Mus musculus Ndufaf5 Arginine-hydroxylase NDUFAF5, mitochondrial

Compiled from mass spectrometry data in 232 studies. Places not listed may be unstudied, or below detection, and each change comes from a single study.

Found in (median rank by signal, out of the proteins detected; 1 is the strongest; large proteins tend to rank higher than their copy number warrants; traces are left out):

posterior presomitic mesoderm: rank 310 of 7800 (1 study)
anterior presomitic mesoderm: rank 570 of 7800 (1 study)
Hepa 1-6 cells: rank 1300 of 7800 (1 study)
cardiomyocytes: rank 980 of 3900 (2 studies, 920 to 1000)
primary neurons: rank 1600 of 9200 (1 study)
heart left ventricle: rank 1100 of 4200 (3 studies, 1100 to 1600)
skeletal muscle fibers: rank 920 of 1800 (1 study)
brown adipose tissue: rank 1600 of 4700 (7 studies, 1200 to 2800)
right ventricle: rank 1700 of 4800 (4 studies, 1400 to 2000)
left ventricle: rank 1600 of 4700 (6 studies, 1000 to 2300)
hepatoma cells: rank 2300 of 8600 (1 study)
full-grown oocytes: rank 1400 of 3200 (2 studies, 1400 to 1500)
quadriceps muscle: rank 1800 of 4700 (2 studies, 1600 to 2000)
diaphragm: rank 2200 of 6100 (1 study)
heart: rank 1800 of 4200 (26 studies, middle half 1600 to 2200)
heart infarct border zone: rank 1500 of 2900 (1 study)
cortical neurons: rank 2400 of 7300 (2 studies, 1000 to 3800)
mini-oocytes: rank 2200 of 6000 (1 study)
rectus femoris muscle: rank 1500 of 2700 (1 study)
tibialis anterior muscle: rank 1300 of 1900 (1 study)
late 2-cell embryo: rank 2200 of 5200 (2 studies)
colon epithelium (Mus musculus with Citrobacter rodentium): rank 2400 of 6300 (1 study)
soleus muscle: rank 2100 of 4800 (5 studies, 1600 to 2300)
right atrium: rank 2300 of 5500 (2 studies, 2200 to 2400)
brain endothelial cells: rank 2700 of 7200 (1 study)
left atrium: rank 2300 of 5300 (2 studies)
nucleus accumbens: rank 2400 of 5400 (1 study)
immortalized macrophages: rank 2300 of 4900 (1 study)
MII oocytes: rank 2400 of 5200 (2 studies, 2300 to 2400)
gastrocnemius muscle: rank 2100 of 4100 (3 studies, 1500 to 2100)
microglia: rank 2600 of 6300 (3 studies, 1800 to 4400)
Y1 cells: rank 1900 of 3400 (1 study)
late 1-cell embryo: rank 2400 of 5200 (2 studies, 2300 to 2500)
skeletal muscle: rank 2100 of 3800 (8 studies, middle half 2000 to 2400)
cerebral cortex: rank 2900 of 6700 (8 studies, middle half 2700 to 3900)
hepatocytes: rank 2900 of 6600 (3 studies, 2200 to 4300)
morula: rank 2300 of 4300 (2 studies, 2000 to 2700)
oocytes: rank 2200 of 3900 (3 studies, 1900 to 3200)
colon epithelial cells: rank 3000 of 6800 (3 studies, 2400 to 3100)
adipose tissue: rank 3000 of 6500 (1 study)
muscle: rank 2200 of 3500 (1 study)
astrocytes: rank 3300 of 6800 (2 studies, 2800 to 3800)
cortex: rank 3400 of 6700 (1 study)
retina: rank 3400 of 6900 (2 studies, 3200 to 3600)
brain: rank 3400 of 6600 (18 studies, middle half 3000 to 4100)
prefrontal cortex: rank 3300 of 6200 (3 studies, 3200 to 3600)
immortalized bone marrow-derived macrophages: rank 3100 of 5600 (2 studies, 3100 to 3200)
hippocampus: rank 3400 of 6700 (11 studies, middle half 3200 to 3800)
GT1-7 cells: rank 2600 of 3700 (1 study)
NIH-3T3 cells: rank 3400 of 6200 (2 studies, 2800 to 3900)
subcutaneous adipose tissue: rank 4000 of 8700 (1 study)
dentate gyrus: rank 3000 of 4700 (1 study)
striatum: rank 3500 of 6700 (4 studies, 2800 to 4200)
iKras PDAC cells: rank 3100 of 5100 (1 study)
fibroblasts: rank 3900 of 7900 (1 study)
pancreatic islets: rank 4100 of 8500 (2 studies, 3400 to 4800)
spermatocytes: rank 3700 of 7000 (1 study)
cerebellum: rank 3600 of 6500 (4 studies, 2700 to 4000)
neural retina: rank 3300 of 5300 (1 study)
spermatogonia: rank 3900 of 7300 (1 study)
RAW264.7 cells: rank 3500 of 5700 (2 studies, 3400 to 3600)
gastric epithelial cells: rank 3000 of 4400 (1 study)
colon: rank 4300 of 8800 (3 studies, 2200 to 5400)
visceral adipose tissue: rank 4300 of 8700 (1 study)
Neuro-2a cells: rank 3900 of 7200 (2 studies, 3600 to 4200)
kidney: rank 3700 of 6600 (11 studies, middle half 2900 to 3900)
activated CD4+ T cells: rank 3200 of 4800 (1 study)
bone marrow-derived macrophages: rank 4200 of 8000 (2 studies, 2900 to 5400)
LM3 cells: rank 3500 of 5800 (1 study)
small cell lung cancer cells: rank 3500 of 5700 (1 study)
pancreatic cancer cells: rank 4000 of 7100 (1 study)
J774A.1 cells: rank 3700 of 5900 (1 study)
thalamus: rank 4500 of 8800 (1 study)
hippocampal neurons: rank 4300 of 8000 (1 study)
intestinal epithelial cells: rank 4100 of 7300 (1 study)
hematopoietic progenitor cells: rank 4000 of 6600 (1 study)
B cells: rank 4300 of 7500 (1 study)
stomach: rank 4400 of 7700 (3 studies, 4200 to 4900)
embryonic stem cells: rank 4300 of 7200 (3 studies, 1400 to 4600)
liver: rank 4200 of 7000 (14 studies, middle half 3400 to 4700)
Th17 cells: rank 3900 of 6000 (1 study)
primary myoblasts: rank 3900 of 6000 (1 study)
round spermatids: rank 4300 of 7000 (1 study)
MIN6 cells: rank 4700 of 8300 (1 study)
dorsal root ganglion: rank 4900 of 8800 (2 studies, 4500 to 5200)
kidney tubules: rank 4200 of 6600 (1 study)
Th2 cells: rank 4400 of 7100 (1 study)
embryonic fibroblasts: rank 4500 of 7300 (8 studies, middle half 4000 to 4700)
MH22a cells: rank 4200 of 6300 (1 study)
IMG microglial cells: rank 4600 of 7700 (2 studies, 3800 to 5500)
BV-2 cells: rank 4700 of 8100 (1 study)
hypothalamus: rank 4200 of 6300 (3 studies, 4000 to 4400)
spleen: rank 5000 of 8800 (2 studies, 4900 to 5200)
cardiac outflow tract: rank 4200 of 6200 (1 study)
B16-F10 cells: rank 4600 of 7400 (1 study)
ML-1 cells: rank 4500 of 7000 (1 study)
pancreas: rank 4800 of 7900 (1 study)
CD4+ T cells: rank 4600 of 7200 (4 studies, 3500 to 4800)
CD8+ T cells: rank 4600 of 7000 (4 studies, 4300 to 5100)
ovary: rank 4900 of 7900 (1 study)
spinal cord stem cell cultures: rank 5100 of 7700 (1 study)
somites: rank 5100 of 7500 (1 study)
glomeruli: rank 6500 of 9700 (1 study)
lung: rank 6600 of 9400 (2 studies, 6300 to 6800)

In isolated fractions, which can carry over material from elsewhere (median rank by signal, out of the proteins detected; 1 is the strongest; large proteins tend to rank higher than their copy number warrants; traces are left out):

heart, mitochondria: rank 560 of 3000 (1 study)
brown adipose tissue, mitochondria: rank 960 of 4300 (1 study)
mesothelial cells, membranes: rank 1700 of 6000 (1 study)
small intestinal epithelial cells, membranes: rank 1800 of 6400 (1 study)
kidney, nuclear extract: rank 2000 of 7200 (1 study)

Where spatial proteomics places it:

mitochondrion: E14TG2a cells

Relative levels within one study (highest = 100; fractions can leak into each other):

heart 100, skeletal muscle 75, brain 43, kidney 34, down to bone marrow 14
fractions of 4T1 cells: motile vesicles 100, blebbisomes 64, 2800 g pellet 37, large extracellular vesicles 8

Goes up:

B cells purified from lymph nodes of adult C57BL/6 mice | anti-IgM + anti-CD40 (40 h) vs naive | 1.6× (n=3)
brain of C57BL/6J mice | 4 weeks vs 1 week of age | 1.9× (n=9)
primary CD4+ T cells from mice transduced with an empty vector | CD3/CD28 activation for 48 h vs non-stimulated, empty vector | 1.6× (n=4)
gastrocnemius muscle of adult male mice | COX10 knockout vs wild type | 1.9× (n=3)
ultrapure mitochondria isolated from hearts of 17-week-old mice | Ssbp1 knockout vs control | 1.4× (n=5)
kidney of C57BL/6J mice | 4 weeks vs 1 week of age | 2.5× (n=10)
mitochondria isolated from liver of adult C3H/HeJ mice | DEN-induced tumor vs saline-treated liver | 2× (n=8)
liver of mice | liver-specific Lonp1 knockout vs wild type | 2× (n=3)
sorted male germ cells from mouse testis | early diplotene vs late pachytene spermatocytes | 1.6× (n=3)
subcutaneous white adipose tissue of male C57BL/6J mice | cold (5 °C) vs thermoneutral (30 °C), 3 weeks | 2.9× (n=5)

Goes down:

EpCAM+ colonic epithelial cells sorted from distal colon of C57BL/6 mice | wild-type C. rodentium-attached cells (6 dpi) vs uninfected | 1.5× (n=3)
EpCAM+ colonic epithelial cells sorted from distal colon of C57BL/6 mice | CRM12 C. rodentium-attached cells (6 dpi) vs uninfected | 1.3× (n=3)
in vitro activated cytotoxic T lymphocytes from mouse, maintained in IL-2 | Usp30 knockout vs wild type, IL-2 maintained | 8.5× (n=4)
in vitro activated cytotoxic T lymphocytes from mouse, maintained in IL-2 | Usp30 knockout vs wild type, both restimulated with anti-CD3 for 4.5 h | 5.7× (n=4)
in vitro activated cytotoxic T lymphocytes from mouse, maintained in IL-2 | Usp30 knockout vs wild type, both restimulated with anti-CD3 for 4.5 h plus cycloheximide | 8.2× (n=4)
distal colon of mice | treated vs untreated | 1.5× (n=8)
mouse embryonic stem cells (E14TG2a) differentiated towards epiblast-like cells | 24 h of epiblast-like cell induction vs untreated | 1.6× (n=4)
mouse embryonic stem cells (E14TG2a) differentiated towards epiblast-like cells | 48 h of epiblast-like cell induction vs untreated | 2× (n=4)
mouse embryonic stem cells (E14TG2a) differentiated towards epiblast-like cells | 72 h of epiblast-like cell induction vs untreated | 1.9× (n=4)
mouse embryonic stem cell-derived gastruloids | 72 h vs 0 h | quantified only in 0 h (n=3)
mouse embryonic stem cell-derived gastruloids | 120 h vs 0 h | quantified only in 0 h (n=3)
mouse embryonic stem cell-derived gastruloids | 96 h vs 0 h | quantified only in 0 h (n=3)
immortalized mouse macrophages (wild type) | LPS (6 h) vs untreated | 1.8× (n=3)
immortalized mouse macrophages (wild type) | LPS (24 h) vs untreated | 1.6× (n=3)
immortalized mouse macrophages with CRISPR MARCKS knockout | LPS (6 h) vs untreated, in MARCKS knockout cells | 1.7× (n=3)
immortalized mouse macrophages with CRISPR MARCKS knockout | LPS (24 h) vs untreated, in MARCKS knockout cells | 1.6× (n=3)
intestinal epithelial cells isolated from the colon of mice | wild-type Citrobacter rodentium infection vs uninfected | 1.4× (n=2)
oocyte-like cells (mini-oocytes) induced in culture from mouse embryonic stem cells vs fully grown oocytes collected from ovaries of mice | 4F mini-oocytes (day 21) vs in vivo fully grown oocytes | 1.5× (n=3)
oocyte-like cells (mini-oocytes) induced in culture from mouse embryonic stem cells vs fully grown oocytes collected from ovaries of mice | 8F mini-oocytes (day 21) vs in vivo fully grown oocytes | 1.5× (n=3)
oocytes isolated from mouse ovaries | postnatal day 5 vs day 2 | 1.8× (n=6)
right ventricle of mice | Pkp2 conditional knockout vs control | 1.5× (n=5)

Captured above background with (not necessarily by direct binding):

Cplx4 peptide affinity purifications from detergent extracts of adult mouse retina | wild-type Cplx4 peptide pull-down vs SNARE-binding-deficient mutant Cplx4 peptide pull-down | 2.1× (n=6, technical repeats)

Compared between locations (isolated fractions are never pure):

extracellular vesicles from mouse 4T1 breast cancer cells | MoVes vs large EVs | 10× higher (n=3)
Mus musculus mitochondria | heart vs skeletal muscle mitochondria, fed | 2× lower (n=5)
Mus musculus nuclear extract | kidney vs liver, ZT4 | 3× higher (n=3)
Mus musculus nuclear extract | kidney vs liver, ZT7 | 3.1× higher (n=3)
heart tissue of mice | left atrium vs left ventricle | 1.7× lower (n=3)
Mus musculus | liver vs brain | 1.4× lower (n=2)
mouse neural stem cells | nucleus vs whole cell input | 1.7× lower (n=4)
heart tissue of mice | right atrium vs right ventricle | 1.5× lower (n=3)